Title: Mus musculus Mcm10 (Protein MCM10 homolog)

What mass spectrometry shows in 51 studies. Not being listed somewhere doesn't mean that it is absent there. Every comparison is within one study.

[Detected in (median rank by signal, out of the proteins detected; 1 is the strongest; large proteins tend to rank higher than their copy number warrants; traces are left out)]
• E0771 cells: rank 1300 of 6000 (1 study)
• activated CD4+ T cells: rank 2100 of 4800 (1 study)
• MH22a cells: rank 2800 of 6300 (1 study)
• lymph node T cells: rank 3100 of 7000 (1 study)
• mIMCD-3 cells: rank 2600 of 4700 (1 study)
• CGR8 cells: rank 3100 of 6000 (1 study)
• embryonic stem cells: rank 3100 of 5600 (12 studies, middle half 2800 to 3500)
• pluripotent stem cells: rank 3500 of 7000 (1 study)
• blood progenitor cells: rank 4000 of 8300 (1 study)
• MutuDC cells: rank 3800 of 6400 (1 study)
• somites: rank 4300 of 7500 (1 study)
• anterior presomitic mesoderm: rank 4400 of 7500 (1 study)
• IMG microglial cells: rank 4600 of 8300 (1 study)
• CD8+ T cells: rank 4300 of 7000 (6 studies, 2600 to 5100)
• posterior presomitic mesoderm: rank 4600 of 7400 (1 study)
• spermatogonia: rank 4600 of 7300 (1 study)
• liver: rank 4800 of 7700 (2 studies, 3300 to 6300)
• ML-1 cells: rank 4700 of 7000 (1 study)
• Neuro-2a cells: rank 4800 of 7200 (2 studies, 4600 to 4900)

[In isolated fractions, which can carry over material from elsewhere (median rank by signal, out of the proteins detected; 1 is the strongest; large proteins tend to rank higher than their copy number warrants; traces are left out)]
• pluripotent stem cells, chromatin: rank 1300 of 5600 (1 study)
• embryonic stem cells, chromatin: rank 1800 of 7900 (1 study)
• embryonic stem cells, nucleus: rank 2000 of 6700 (1 study)

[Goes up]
• LPS + IL-4 stimulation vs naive [primary B cells from mouse lymph nodes, activated in culture]: quantified only in LPS + IL-4 (n=3)
• activated vs naive [primary B cells from mouse lymph nodes]: quantified only in Activated control (n=3)
• LPS and IL-4 (24 h) vs naive [CD19+ B cells sorted from lymph nodes of adult C57BL/6 mice]: quantified only in LPS + IL-4 (n=3)
• anti-CD40 + IL-4 (40 h) vs naive [B cells purified from lymph nodes of adult C57BL/6 mice]: quantified only in CD40 + IL-4 (n=3)
• anti-IgM (40 h) vs naive [B cells purified from lymph nodes of adult C57BL/6 mice]: quantified only in IgM (n=3)
• anti-IgM + anti-CD40 (40 h) vs naive [B cells purified from lymph nodes of adult C57BL/6 mice]: quantified only in IgM + CD40 (n=3)
• anti-IgM + anti-CD40 + IL-4 (40 h) vs naive [B cells purified from lymph nodes of adult C57BL/6 mice]: quantified only in IgM + CD40 + IL-4 (n=3)
• anti-IgM + IL-4 (40 h) vs naive [B cells purified from lymph nodes of adult C57BL/6 mice]: quantified only in IgM + IL-4 (n=3)
• late G1 (high phospho-Rb) vs G0/early G1 (low phospho-Rb) [activated OT-1 CD8 T cells expanded in culture from mouse lymph nodes, fixed and sorted by cell cycle phase]: 3.5x (n=3)
• CD3/CD28 stimulation for 48 h vs not stimulated, Foxk1 knockout [CD8+ T cells from wild-type mice]: quantified only in KO 48 h (n=4)
• CYLD-deficient vs wild-type, day 4 of reprogramming [mouse embryonic fibroblasts and early iPSC colonies during reprogramming with Yamanaka factors]: 2.1x (n=3)
• day 3 vs day 0 of reprogramming, CYLD-deficient [mouse embryonic fibroblasts and early iPSC colonies during reprogramming with Yamanaka factors]: 1.5x (n=3)
• 24 h of epiblast-like cell induction vs untreated [mouse embryonic stem cells (E14TG2a) differentiated towards epiblast-like cells]: 1.7x (n=4)
• 6-AN/Cys@ZIF-8 (24 h) vs untreated [mouse Hepa1-6 hepatoma cells]: 1.8x (n=4)
• Psmb7 knockout vs ROSA control knockout, both stimulated with LPS [RAW264.7-Dox-Cas9 mouse macrophage cells with Cas9 induced by doxycycline]: 1.8x (n=3)

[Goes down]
• Eif4a1 knockout vs wild type [splenic B cells from Cd23-cre mice activated for 24 h on CD40L-expressing feeder cells with IL-4]: 9.4x (n=3)
• rapamycin vs no rapamycin, both with anti-IgM + anti-CD40 + IL-4 [primary B cells from mouse lymph nodes, activated in culture]: 10x (n=3)
• TLR9 ligand added vs none, in wild-type B cells stimulated with anti-IgM and anti-CD40 [splenic CD23+ B cells from mice, purified and stimulated in vitro]: 1.5x (n=4)
• TLR9 ligand added vs none, in Rock1 knockout B cells stimulated with anti-IgM and anti-CD40 [splenic CD23+ B cells from mice, purified and stimulated in vitro]: 1.6x (n=4)
• Ctu1 knockout vs control, both with 50 nM rapamycin [mouse EPP2 pancreatic cancer cells with doxycycline-induced Cas9]: 1.9x (n=5)
• Elp3 knockout vs control, both with 50 nM rapamycin [mouse EPP2 pancreatic cancer cells with doxycycline-induced Cas9]: 2x (n=5)
• 50 nM rapamycin (40 h) vs DMSO in Ctu1 knockout cells [mouse EPP2 pancreatic cancer cells with doxycycline-induced Cas9]: 1.7x (n=5)
• 50 nM rapamycin (40 h) vs DMSO in Elp3 knockout cells [mouse EPP2 pancreatic cancer cells with doxycycline-induced Cas9]: 1.6x (n=5)
• late 2-cell embryo vs late 1-cell embryo [mouse oocytes and preimplantation embryos]: 3.5x (n=3)
• polypharmacy vs untreated control [liver of aged male C57BL/6J mice]: 2.6x (n=8)
• CpG vs mock [MutuDC dendritic cell line from mouse]: 15x (n=3)
• LPS vs untreated, in ROSA control knockout cells [RAW264.7-Dox-Cas9 mouse macrophage cells with Cas9 induced by doxycycline]: 3.3x (n=3)
• zygotene vs leptotene spermatocytes [sorted male germ cells from mouse testis]: quantified only in Leptotene (n=3)
• 4 weeks vs 1 week of age [spleen of C57BL/6J mice]: 1.5x (n=10)

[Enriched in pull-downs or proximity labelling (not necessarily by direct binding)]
• TELS1-V5-GFP induced pull-down vs uninduced control pull-down [GFP-trap pull-downs from mouse embryonic stem cells carrying inducible TELS1-V5-GFP]: 14x (n=2)

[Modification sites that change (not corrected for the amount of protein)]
• S656 phosphorylation (Q0VBD2): quizartinib (24 h) vs untreated [mouse Ba/F3 cells expressing FLT3-ITD with the insertion in the juxtamembrane domain]: 2.2x lower (n=4)
• T85 phosphorylation (Q0VBD2): quizartinib (24 h) vs untreated [mouse Ba/F3 cells expressing FLT3-ITD with the insertion in the juxtamembrane domain]: 3.4x lower (n=4)